# Proteome of microglia isolated from 1-month-old wild-type mouse cerebrum, transgenic-control cohort (1 to 303 of 5760)

Microglia, the brain's resident immune cells, were isolated by CD11b magnetic sorting from the cerebrum of young wild-type C57BL/6J mice. These animals were the age-matched controls for an APPPS1 transgenic model of amyloid pathology.

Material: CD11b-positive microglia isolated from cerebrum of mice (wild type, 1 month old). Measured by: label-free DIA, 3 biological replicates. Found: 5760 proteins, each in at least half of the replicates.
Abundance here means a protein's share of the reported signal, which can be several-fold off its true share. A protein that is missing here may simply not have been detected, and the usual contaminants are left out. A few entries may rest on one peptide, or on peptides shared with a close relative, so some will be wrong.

| rank | gene | protein | abundance (%) | seen in |
| --- | --- | --- | --- | --- |
| 1 | Actb | Actin, cytoplasmic 1 | 3 | 3/3 |
| 2 | Cfl1 | Cofilin-1 | 2.3 | 3/3 |
| 3 | Pfn1 | Profilin-1 | 1.3 | 3/3 |
| 4 | Ldhb | L-lactate dehydrogenase B chain | 1.1 | 3/3 |
| 5 | Tuba1a | Tubulin alpha-1A chain | 0.88 | 3/3 |
| 6 | Gapdh | Glyceraldehyde-3-phosphate dehydrogenase | 0.8 | 3/3 |
| 7 | P2ry12 | P2Y purinoceptor 12 | 0.77 | 3/3 |
| 8 | Rac1 | Ras-related C3 botulinum toxin substrate 1 | 0.7 | 3/3 |
| 9 | Tubb4b | Tubulin beta-4B chain | 0.68 | 3/3 |
| 10 | Psap | Prosaposin | 0.64 | 3/3 |
| 11 | Ppia | Peptidyl-prolyl cis-trans isomerase A | 0.63 | 3/3 |
| 12 | Ywhaz | 14-3-3 protein zeta/delta | 0.63 | 3/3 |
| 13 | Lcp1 | Plastin-2 | 0.62 | 3/3 |
| 14 | Pkm | Pyruvate kinase PKM | 0.58 | 3/3 |
| 15 | Arhgdia | Rho GDP-dissociation inhibitor 1 | 0.57 | 3/3 |
| 16 | Ckb | Creatine kinase B-type | 0.57 | 3/3 |
| 17 | Anxa3 | Annexin A3 | 0.56 | 3/3 |
| 18 | Eef1a2 | Elongation factor 1-alpha 2 | 0.55 | 3/3 |
| 19 | Coro1a | Coronin-1A | 0.52 | 3/3 |
| 20 | Hsp90ab1 | Heat shock protein HSP 90-beta | 0.48 | 3/3 |
| 21 | Ywhab | 14-3-3 protein beta/alpha | 0.47 | 3/3 |
| 22 | Cap1 | Adenylyl cyclase-associated protein 1 | 0.46 | 3/3 |
| 23 | Ldha | L-lactate dehydrogenase A chain | 0.45 | 3/3 |
| 24 | Fscn1 | Fascin | 0.45 | 3/3 |
| 25 | Dpysl2 | Dihydropyrimidinase-related protein 2 | 0.44 | 3/3 |
| 26 | H1-3 | Histone H1.3 | 0.42 | 3/3 |
| 27 | Cotl1 | Coactosin-like protein | 0.41 | 3/3 |
| 28 | Actg1 | Actin, cytoplasmic 2 | 0.4 | 3/3 |
| 29 | Tubb5 | Tubulin beta-5 chain | 0.38 | 3/3 |
| 30 | Kctd12 | BTB/POZ domain-containing protein KCTD12 | 0.36 | 3/3 |
| 31 | Ywhah | 14-3-3 protein eta | 0.36 | 3/3 |
| 32 | Tpm3 | Tropomyosin alpha-3 chain | 0.36 | 3/3 |
| 33 | Wdr1 | WD repeat-containing protein 1 | 0.35 | 3/3 |
| 34 | Cltc | Clathrin heavy chain 1 | 0.34 | 3/3 |
| 35 | Ctsd | Cathepsin D | 0.34 | 3/3 |
| 36 | Rdx | Radixin | 0.33 | 3/3 |
| 37 | Atp5f1a | ATP synthase F(1) complex subunit alpha, mitochondrial | 0.33 | 3/3 |
| 38 | Ywhae | 14-3-3 protein epsilon | 0.31 | 3/3 |
| 39 | Rps27a | Ubiquitin-ribosomal protein eS31 fusion protein | 0.3 | 3/3 |
| 40 | Hnrnpa2b1 | Heterogeneous nuclear ribonucleoproteins A2/B1 | 0.3 | 3/3 |
| 41 | Rhoa | Transforming protein RhoA | 0.3 | 3/3 |
| 42 | Gdi2 | Rab GDP dissociation inhibitor beta | 0.29 | 3/3 |
| 43 | Slc25a5 | ADP/ATP translocase 2 | 0.26 | 3/3 |
| 44 | Hsp90b1 | Endoplasmin | 0.26 | 3/3 |
| 45 | Calm1 | Calmodulin | 0.26 | 3/3 |
| 46 | H4c1 | Histone H4 | 0.25 | 3/3 |
| 47 | Efhd2 | EF-hand domain-containing protein D2 | 0.25 | 3/3 |
| 48 | Hexb | Beta-hexosaminidase subunit beta | 0.25 | 3/3 |
| 49 | Tuba4a | Tubulin alpha-4A chain | 0.24 | 3/3 |
| 50 | Cndp2 | Cytosolic non-specific dipeptidase | 0.24 | 3/3 |
| 51 | Cyfip1 | Cytoplasmic FMR1-interacting protein 1 | 0.24 | 3/3 |
| 52 | Vdac2 | Non-selective voltage-gated ion channel VDAC2 | 0.24 | 3/3 |
| 53 | Prdx5 | Peroxiredoxin-5, mitochondrial | 0.24 | 3/3 |
| 54 | Crybb1 | Beta-crystallin B1 | 0.24 | 3/3 |
| 55 | Rab11b | Ras-related protein Rab-11B | 0.23 | 3/3 |
| 56 | Mapk3 | Mitogen-activated protein kinase 3 | 0.23 | 3/3 |
| 57 | Hnrnpk | Heterogeneous nuclear ribonucleoprotein K | 0.22 | 3/3 |
| 58 | Eno1 | Alpha-enolase | 0.22 | 3/3 |
| 59 | Eef1a1 | Elongation factor 1-alpha 1 | 0.22 | 3/3 |
| 60 | Mdh1 | Malate dehydrogenase, cytoplasmic | 0.22 | 3/3 |
| 61 | Asah1 | Acid ceramidase | 0.21 | 3/3 |
| 62 | Tpi1 | Triosephosphate isomerase | 0.21 | 3/3 |
| 63 | Arsb | Arylsulfatase B | 0.21 | 3/3 |
| 64 | Dstn | Destrin | 0.21 | 3/3 |
| 65 | Hspa8 | Heat shock cognate 71 kDa protein | 0.2 | 3/3 |
| 66 | Wasf2 | Actin-binding protein WASF2 | 0.2 | 3/3 |
| 67 | Capza1 | F-actin-capping protein subunit alpha-1 | 0.2 | 3/3 |
| 68 | Trafd1 | TRAF-type zinc finger domain-containing protein 1 | 0.2 | 3/3 |
| 69 | Gnai1 | Guanine nucleotide-binding protein G(i) subunit alpha-1 | 0.2 | 3/3 |
| 70 | Msn | Moesin | 0.19 | 3/3 |
| 71 | Arf1 | ADP-ribosylation factor 1 | 0.19 | 3/3 |
| 72 | H2bc7/H2bc3/H2bc12/… | Histone H2B type 1-F/J/L | 0.19 | 3/3 |
| 73 | Ywhag | 14-3-3 protein gamma | 0.19 | 3/3 |
| 74 | Calr | Calreticulin | 0.19 | 3/3 |
| 75 | Epb41l2 | Band 4.1-like protein 2 | 0.19 | 3/3 |
| 76 | Prdx1 | Peroxiredoxin-1 | 0.18 | 3/3 |
| 77 | Lpcat2 | Lysophosphatidylcholine acyltransferase 2 | 0.18 | 3/3 |
| 78 | Abhd12 | Lysophosphatidylserine lipase ABHD12 | 0.18 | 3/3 |
| 79 | Hspe1 | 10 kDa heat shock protein, mitochondrial | 0.18 | 3/3 |
| 80 | H2ac20/Hist2h2aa1 | Histone H2A type 2-C | 0.18 | 3/3 |
| 81 | Plp1 | Myelin proteolipid protein | 0.18 | 3/3 |
| 82 | Akr1b1 | Aldo-keto reductase family 1 member B1 | 0.18 | 3/3 |
| 83 | Rap1b | Ras-related protein Rap-1b | 0.17 | 3/3 |
| 84 | Cyrib | CYFIP-related Rac1 interactor B | 0.17 | 3/3 |
| 85 | Rgs10 | Regulator of G-protein signaling 10 | 0.17 | 3/3 |
| 86 | Gnb1 | Guanine nucleotide-binding protein G(I)/G(S)/G(T) subunit beta-1 | 0.17 | 3/3 |
| 87 | Aldoa | Fructose-bisphosphate aldolase A | 0.17 | 3/3 |
| 88 | H1-5 | Histone H1.5 | 0.17 | 3/3 |
| 89 | Arpc5 | Actin-related protein 2/3 complex subunit 5 | 0.17 | 3/3 |
| 90 | Pdia3 | Protein disulfide-isomerase A3 | 0.16 | 3/3 |
| 91 | Hspa5 | Endoplasmic reticulum chaperone BiP | 0.16 | 3/3 |
| 92 | Pnp | Purine nucleoside phosphorylase | 0.16 | 3/3 |
| 93 | Hmgb1 | High mobility group protein B1 | 0.16 | 3/3 |
| 94 | Cryl1 | Lambda-crystallin homolog | 0.16 | 3/3 |
| 95 | Eef2 | Elongation factor 2 | 0.16 | 3/3 |
| 96 | Ran | GTP-binding nuclear protein Ran | 0.16 | 3/3 |
| 97 | Phgdh | D-3-phosphoglycerate dehydrogenase | 0.16 | 3/3 |
| 98 | Vdac1 | Non-selective voltage-gated ion channel VDAC1 | 0.16 | 3/3 |
| 99 | Arpc1b | Actin-related protein 2/3 complex subunit 1B | 0.15 | 3/3 |
| 100 | Ctsb | Cathepsin B | 0.15 | 3/3 |
| 101 | Itgb2 | Integrin beta-2 | 0.15 | 3/3 |
| 102 | Prdx2 | Peroxiredoxin-2 | 0.15 | 3/3 |
| 103 | Rab7a | Ras-related protein Rab-7a | 0.14 | 3/3 |
| 104 | Actr3 | Actin-related protein 3 | 0.14 | 3/3 |
| 105 | Clic1 | Chloride intracellular channel protein 1 | 0.14 | 3/3 |
| 106 | Taldo1 | Transaldolase | 0.14 | 3/3 |
| 107 | Hspa1l | Heat shock 70 kDa protein 1-like | 0.14 | 3/3 |
| 108 | Arpc4 | Actin-related protein 2/3 complex subunit 4 | 0.14 | 3/3 |
| 109 | Nme2 | Nucleoside diphosphate kinase B | 0.14 | 3/3 |
| 110 | Arpc2 | Actin-related protein 2/3 complex subunit 2 | 0.14 | 3/3 |
| 111 | Atp5f1b | ATP synthase F(1) complex catalytic subunit beta, mitochondrial | 0.14 | 3/3 |
| 112 | Tmem119 | Transmembrane protein 119 | 0.14 | 3/3 |
| 113 | H1-4 | Histone H1.4 | 0.14 | 3/3 |
| 114 | Cs | Citrate synthase, mitochondrial | 0.13 | 3/3 |
| 115 | Ehd4 | EH domain-containing protein 4 | 0.13 | 3/3 |
| 116 | Epdr1 | Mammalian ependymin-related protein 1 | 0.13 | 3/3 |
| 117 | Slc25a4 | ADP/ATP translocase 1 | 0.13 | 3/3 |
| 118 | Rhog | Rho-related GTP-binding protein RhoG | 0.13 | 3/3 |
| 119 | Pgk1 | Phosphoglycerate kinase 1 | 0.13 | 3/3 |
| 120 | Capzb | F-actin-capping protein subunit beta | 0.12 | 3/3 |
| 121 | Sod1 | Superoxide dismutase [Cu-Zn] | 0.12 | 3/3 |
| 122 | Marcks | Myristoylated alanine-rich C-kinase substrate | 0.12 | 3/3 |
| 123 | Mdh2 | Malate dehydrogenase, mitochondrial | 0.12 | 3/3 |
| 124 | Hnrnpd | Heterogeneous nuclear ribonucleoprotein D0 | 0.12 | 3/3 |
| 125 | Actr2 | Actin-related protein 2 | 0.12 | 3/3 |
| 126 | Mapk15 | Mitogen-activated protein kinase 15 | 0.12 | 3/3 |
| 127 | Pld4 | 5'-3' exonuclease PLD4 | 0.12 | 3/3 |
| 128 | Hnrnpa0 | Heterogeneous nuclear ribonucleoprotein A0 | 0.12 | 3/3 |
| 129 | St13 | Hsc70-interacting protein | 0.12 | 3/3 |
| 130 | Entpd1 | Ectonucleoside triphosphate diphosphohydrolase 1 | 0.12 | 3/3 |
| 131 | Ptgr3 | Prostaglandin reductase-3 | 0.12 | 3/3 |
| 132 | Ptgs1 | Prostaglandin G/H synthase 1 | 0.12 | 3/3 |
| 133 | Fermt3 | Fermitin family homolog 3 | 0.11 | 3/3 |
| 134 | Aif1 | Allograft inflammatory factor 1 | 0.11 | 3/3 |
| 135 | Pgam1 | Phosphoglycerate mutase 1 | 0.11 | 3/3 |
| 136 | Coro1b | Coronin-1B | 0.11 | 3/3 |
| 137 | Fcer1g | High affinity immunoglobulin epsilon receptor subunit gamma | 0.11 | 3/3 |
| 138 | Hnrnpu | Heterogeneous nuclear ribonucleoprotein U | 0.11 | 3/3 |
| 139 | Park7 | Parkinson disease protein 7 homolog | 0.11 | 3/3 |
| 140 | Slc25a3 | Solute carrier family 25 member 3 | 0.11 | 3/3 |
| 141 | Tkt | Transketolase | 0.11 | 3/3 |
| 142 | Gnb2 | Guanine nucleotide-binding protein G(I)/G(S)/G(T) subunit beta-2 | 0.11 | 3/3 |
| 143 | Idh2 | Isocitrate dehydrogenase [NADP], mitochondrial | 0.11 | 3/3 |
| 144 | Glud1 | Glutamate dehydrogenase 1, mitochondrial | 0.11 | 3/3 |
| 145 | Prpf8 | Pre-mRNA-processing-splicing factor 8 | 0.11 | 3/3 |
| 146 | Ube2n | Ubiquitin-conjugating enzyme E2 N | 0.11 | 3/3 |
| 147 | Npl | N-acetylneuraminate lyase | 0.1 | 3/3 |
| 148 | Clta | Clathrin light chain A | 0.1 | 3/3 |
| 149 | Itgam | Integrin alpha-M | 0.1 | 3/3 |
| 150 | Canx | Calnexin | 0.1 | 3/3 |
| 151 | Pcbp2 | Poly(rC)-binding protein 2 | 0.1 | 3/3 |
| 152 | Aco2 | Aconitate hydratase, mitochondrial | 0.1 | 3/3 |
| 153 | Ptpn6 | Tyrosine-protein phosphatase non-receptor type 6 | 0.1 | 3/3 |
| 154 | Hcls1 | Hematopoietic lineage cell-specific protein | 0.098 | 3/3 |
| 155 | Bin2 | Bridging integrator 2 | 0.098 | 3/3 |
| 156 | Rap1a | Ras-related protein Rap-1A | 0.097 | 3/3 |
| 157 | Mterf2 | Transcription termination factor 2, mitochondrial | 0.097 | 2/3 |
| 158 | Stx7 | Syntaxin-7 | 0.096 | 3/3 |
| 159 | Anxa11 | Annexin A11 | 0.095 | 3/3 |
| 160 | Akr1a1 | Aldo-keto reductase family 1 member A1 | 0.094 | 3/3 |
| 161 | Anxa6 | Annexin A6 | 0.093 | 3/3 |
| 162 | Rab5c | Ras-related protein Rab-5C | 0.093 | 3/3 |
| 163 | Rpsa | Small ribosomal subunit protein uS2 | 0.092 | 3/3 |
| 164 | Tln1 | Talin-1 | 0.09 | 3/3 |
| 165 | Cox4i1 | Cytochrome c oxidase subunit 4 isoform 1, mitochondrial | 0.09 | 3/3 |
| 166 | P4hb | Protein disulfide-isomerase | 0.09 | 3/3 |
| 167 | Eif4a1 | Eukaryotic initiation factor 4A-I | 0.09 | 3/3 |
| 168 | Dnm2 | Dynamin-2 | 0.089 | 3/3 |
| 169 | Capza2 | F-actin-capping protein subunit alpha-2 | 0.088 | 3/3 |
| 170 | Abi3 | ABI gene family member 3 | 0.088 | 3/3 |
| 171 | Pacsin2 | Protein kinase C and casein kinase substrate in neurons protein 2 | 0.088 | 3/3 |
| 172 | Vcp | Transitional endoplasmic reticulum ATPase | 0.085 | 3/3 |
| 173 | Tpm2 | Tropomyosin beta chain | 0.084 | 3/3 |
| 174 | Ppib | Peptidyl-prolyl cis-trans isomerase B | 0.08 | 3/3 |
| 175 | Vps35 | Vacuolar protein sorting-associated protein 35 | 0.08 | 3/3 |
| 176 | Hadhb | Trifunctional enzyme subunit beta, mitochondrial | 0.08 | 3/3 |
| 177 | Ak1 | Adenylate kinase isoenzyme 1 | 0.08 | 3/3 |
| 178 | Hnrnpa1 | Heterogeneous nuclear ribonucleoprotein A1 | 0.079 | 3/3 |
| 179 | Rack1 | Small ribosomal subunit protein RACK1 | 0.079 | 3/3 |
| 180 | Psme1 | Proteasome activator complex subunit 1 | 0.078 | 3/3 |
| 181 | Lap3 | Cytosol aminopeptidase | 0.078 | 3/3 |
| 182 | Pycard | Apoptosis-associated speck-like protein containing a CARD | 0.078 | 3/3 |
| 183 | Ube2v1 | Ubiquitin-conjugating enzyme E2 variant 1 | 0.077 | 3/3 |
| 184 | Pebp1 | Phosphatidylethanolamine-binding protein 1 | 0.077 | 3/3 |
| 185 | Rab1a | Ras-related protein Rab-1A | 0.076 | 3/3 |
| 186 | H1-2 | Histone H1.2 | 0.076 | 3/3 |
| 187 | Arpc3 | Actin-related protein 2/3 complex subunit 3 | 0.075 | 3/3 |
| 188 | Elmo1 | Engulfment and cell motility protein 1 | 0.075 | 3/3 |
| 189 | Idh1 | Isocitrate dehydrogenase [NADP] cytoplasmic | 0.074 | 3/3 |
| 190 | Cd9 | CD9 antigen | 0.074 | 3/3 |
| 191 | Tubb2a | Tubulin beta-2A chain | 0.074 | 3/3 |
| 192 | Hspd1 | 60 kDa heat shock protein, mitochondrial | 0.074 | 3/3 |
| 193 | H3-5/H3-3a | Histone H3.3C | 0.073 | 3/3 |
| 194 | Kctd16 | BTB/POZ domain-containing protein KCTD16 | 0.073 | 3/3 |
| 195 | Alox5ap | Arachidonate 5-lipoxygenase-activating protein | 0.073 | 3/3 |
| 196 | Cmpk1 | UMP-CMP kinase | 0.073 | 3/3 |
| 197 | Rac2 | Ras-related C3 botulinum toxin substrate 2 | 0.073 | 3/3 |
| 198 | Rps3 | Small ribosomal subunit protein uS3 | 0.073 | 3/3 |
| 199 | Sri | Sorcin | 0.073 | 3/3 |
| 200 | Rps12 | Small ribosomal subunit protein eS12 | 0.072 | 3/3 |
| 201 | Tpp1 | Tripeptidyl-peptidase 1 | 0.071 | 3/3 |
| 202 | Atp5po | ATP synthase peripheral stalk subunit OSCP, mitochondrial | 0.071 | 3/3 |
| 203 | Hsp90aa1 | Heat shock protein HSP 90-alpha | 0.071 | 3/3 |
| 204 | Gpx1 | Glutathione peroxidase 1 | 0.07 | 3/3 |
| 205 | Abca9 | ATP-binding cassette sub-family A member 9 | 0.07 | 3/3 |
| 206 | Rala | Ras-related protein Ral-A | 0.07 | 3/3 |
| 207 | Hk3 | Hexokinase-3 | 0.069 | 3/3 |
| 208 | Hnrnpa3 | Heterogeneous nuclear ribonucleoprotein A3 | 0.069 | 3/3 |
| 209 | Snx3 | Sorting nexin-3 | 0.068 | 3/3 |
| 210 | Cdc42 | Cell division control protein 42 homolog | 0.068 | 3/3 |
| 211 | Basp1 | Brain acid soluble protein 1 | 0.067 | 3/3 |
| 212 | Cst3 | Cystatin-C | 0.067 | 3/3 |
| 213 | Psma7 | Proteasome subunit alpha type-7 | 0.067 | 3/3 |
| 214 | Cox5b | Cytochrome c oxidase subunit 5B, mitochondrial | 0.067 | 3/3 |
| 215 | Impa1 | Inositol monophosphatase 1 | 0.067 | 3/3 |
| 216 | Ptms | Parathymosin | 0.066 | 3/3 |
| 217 | Erp29 | Endoplasmic reticulum resident protein 29 | 0.066 | 3/3 |
| 218 | Slc3a2 | Amino acid transporter heavy chain SLC3A2 | 0.065 | 3/3 |
| 219 | Ppp1cc | Serine/threonine-protein phosphatase PP1-gamma catalytic subunit | 0.065 | 3/3 |
| 220 | Tpd52 | Tumor protein D52 | 0.064 | 3/3 |
| 221 | Dld | Dihydrolipoyl dehydrogenase, mitochondrial | 0.064 | 3/3 |
| 222 | Ldb1 | LIM domain-binding protein 1 | 0.064 | 3/3 |
| 223 | Psme2 | Proteasome activator complex subunit 2 | 0.064 | 3/3 |
| 224 | Adh5 | Alcohol dehydrogenase class-3 | 0.064 | 3/3 |
| 225 | Uba1 | Ubiquitin-like modifier-activating enzyme 1 | 0.063 | 3/3 |
| 226 | Atp1a1 | Sodium/potassium-transporting ATPase subunit alpha-1 | 0.063 | 3/3 |
| 227 | Arhgdib | Rho GDP-dissociation inhibitor 2 | 0.063 | 3/3 |
| 228 | Vwa5a | von Willebrand factor A domain-containing protein 5A | 0.063 | 3/3 |
| 229 | Hspa4 | Heat shock 70 kDa protein 4 | 0.062 | 3/3 |
| 230 | Phb1 | Prohibitin 1 | 0.062 | 3/3 |
| 231 | Fus | RNA-binding protein FUS | 0.062 | 3/3 |
| 232 | Gnai2 | Guanine nucleotide-binding protein G(i) subunit alpha-2 | 0.062 | 3/3 |
| 233 | Bin1 | Myc box-dependent-interacting protein 1 | 0.062 | 3/3 |
| 234 | Pld3 | 5'-3' exonuclease PLD3 | 0.062 | 3/3 |
| 235 | Vkorc1 | Vitamin K epoxide reductase complex subunit 1 | 0.061 | 3/3 |
| 236 | Pgd | 6-phosphogluconate dehydrogenase, decarboxylating | 0.061 | 3/3 |
| 237 | F11r | Junctional adhesion molecule A | 0.061 | 3/3 |
| 238 | Cct3 | T-complex protein 1 subunit gamma | 0.06 | 3/3 |
| 239 | Glod4 | Glyoxalase domain-containing protein 4 | 0.06 | 3/3 |
| 240 | Mapk1 | Mitogen-activated protein kinase 1 | 0.06 | 3/3 |
| 241 | Phyhd1 | Phytanoyl-CoA dioxygenase domain-containing protein 1 | 0.059 | 3/3 |
| 242 | Apex1 | DNA repair nuclease/redox regulator APEX1 | 0.059 | 3/3 |
| 243 | Psma6 | Proteasome subunit alpha type-6 | 0.059 | 3/3 |
| 244 | Cycs | Cytochrome c, somatic | 0.059 | 3/3 |
| 245 | Mif | Macrophage migration inhibitory factor | 0.059 | 3/3 |
| 246 | Actn4 | Alpha-actinin-4 | 0.059 | 3/3 |
| 247 | Mpi | Mannose-6-phosphate isomerase | 0.059 | 3/3 |
| 248 | Cox6c | Cytochrome c oxidase subunit 6C | 0.058 | 3/3 |
| 249 | Pdia6 | Protein disulfide-isomerase A6 | 0.057 | 3/3 |
| 250 | Atp5f1c | ATP synthase F(1) complex subunit gamma, mitochondrial | 0.057 | 3/3 |
| 251 | Naga | Alpha-N-acetylgalactosaminidase | 0.057 | 3/3 |
| 252 | F13a1 | Coagulation factor XIII A chain | 0.057 | 3/3 |
| 253 | Hnrnpc | Heterogeneous nuclear ribonucleoproteins C1/C2 | 0.057 | 3/3 |
| 254 | Pcbp1 | Poly(rC)-binding protein 1 | 0.057 | 3/3 |
| 255 | Oxct1 | Succinyl-CoA:3-ketoacid coenzyme A transferase 1, mitochondrial | 0.057 | 3/3 |
| 256 | Ap1b1 | AP-1 complex subunit beta-1 | 0.057 | 3/3 |
| 257 | Hprt1 | Hypoxanthine-guanine phosphoribosyltransferase | 0.056 | 3/3 |
| 258 | Ddx17 | Probable ATP-dependent RNA helicase DDX17 | 0.055 | 3/3 |
| 259 | Eef1g | Elongation factor 1-gamma | 0.055 | 3/3 |
| 260 | Fcgr3 | Low affinity immunoglobulin gamma Fc region receptor III | 0.055 | 3/3 |
| 261 | Rpn1 | Dolichyl-diphosphooligosaccharide--protein glycosyltransferase subunit 1 | 0.055 | 3/3 |
| 262 | Sh3bgrl3 | SH3 domain-binding glutamic acid-rich-like protein 3 | 0.054 | 3/3 |
| 263 | Crmp1 | Dihydropyrimidinase-related protein 1 | 0.054 | 3/3 |
| 264 | Hk2 | Hexokinase-2 | 0.054 | 3/3 |
| 265 | M6pr | Cation-dependent mannose-6-phosphate receptor | 0.053 | 3/3 |
| 266 | Lamp1 | Lysosome-associated membrane glycoprotein 1 | 0.053 | 3/3 |
| 267 | Lta4h | Leukotriene A-4 hydrolase | 0.053 | 3/3 |
| 268 | Psmb8 | Proteasome subunit beta type-8 | 0.053 | 3/3 |
| 269 | Arl8a | ADP-ribosylation factor-like protein 8A | 0.053 | 3/3 |
| 270 | Mapre1 | Microtubule-associated protein RP/EB family member 1 | 0.053 | 3/3 |
| 271 | Twf2 | Twinfilin-2 | 0.053 | 3/3 |
| 272 | Gmfb | Glia maturation factor beta | 0.053 | 3/3 |
| 273 | Itgb6 | Integrin beta-6 | 0.053 | 3/3 |
| 274 | Eppk1 | Epiplakin | 0.053 | 3/3 |
| 275 | Ctsl | Procathepsin L | 0.053 | 3/3 |
| 276 | Acat1 | Acetyl-CoA acetyltransferase, mitochondrial | 0.052 | 3/3 |
| 277 | Nars1 | Asparagine--tRNA ligase, cytoplasmic | 0.052 | 3/3 |
| 278 | Hnrnpab | Heterogeneous nuclear ribonucleoprotein A/B | 0.052 | 3/3 |
| 279 | G6pdx | Glucose-6-phosphate 1-dehydrogenase X | 0.052 | 3/3 |
| 280 | Ppp1ca | Serine/threonine-protein phosphatase PP1-alpha catalytic subunit | 0.052 | 3/3 |
| 281 | Rnpep | Aminopeptidase B | 0.051 | 3/3 |
| 282 | Itga6 | Integrin alpha-6 | 0.051 | 3/3 |
| 283 | Kpnb1 | Importin subunit beta-1 | 0.051 | 3/3 |
| 284 | Q91V76 | Ester hydrolase C11orf54 homolog | 0.051 | 3/3 |
| 285 | Ctsz | Cathepsin Z | 0.051 | 3/3 |
| 286 | Psmb1 | Proteasome subunit beta type-1 | 0.051 | 3/3 |
| 287 | Samhd1 | Deoxynucleoside triphosphate triphosphohydrolase SAMHD1 | 0.05 | 3/3 |
| 288 | Gfap | Glial fibrillary acidic protein | 0.05 | 3/3 |
| 289 | Plek | Pleckstrin | 0.05 | 3/3 |
| 290 | Rab14 | Ras-related protein Rab-14 | 0.05 | 3/3 |
| 291 | Sqor | Sulfide:quinone oxidoreductase, mitochondrial | 0.05 | 3/3 |
| 292 | Sdha | Succinate dehydrogenase [ubiquinone] flavoprotein subunit, mitochondrial | 0.05 | 3/3 |
| 293 | Slc25a11 | Mitochondrial 2-oxoglutarate/malate carrier protein | 0.05 | 3/3 |
| 294 | Srm | Spermidine synthase | 0.05 | 3/3 |
| 295 | Rtn4 | Reticulon-4 | 0.049 | 3/3 |
| 296 | Prdx3 | Thioredoxin-dependent peroxide reductase, mitochondrial | 0.049 | 3/3 |
| 297 | Anxa5 | Annexin A5 | 0.049 | 3/3 |
| 298 | Ddx39b | Spliceosome RNA helicase Ddx39b | 0.049 | 3/3 |
| 299 | Rps6ka3 | Ribosomal protein S6 kinase alpha-3 | 0.049 | 3/3 |
| 300 | Cox5a | Cytochrome c oxidase subunit 5A, mitochondrial | 0.049 | 3/3 |
| 301 | Ckmt1 | Creatine kinase U-type, mitochondrial | 0.049 | 3/3 |
| 302 | Fkbp2 | Peptidyl-prolyl cis-trans isomerase FKBP2 | 0.049 | 3/3 |
| 303 | Psma4 | Proteasome subunit alpha type-4 | 0.049 | 3/3 |

Actin-binding and cytoskeletal proteins such as beta-actin, cofilin and profilin lead the list, with the homeostatic microglial receptor P2Y12 and the leukocyte proteins plastin-2 and coronin-1A also highly ranked.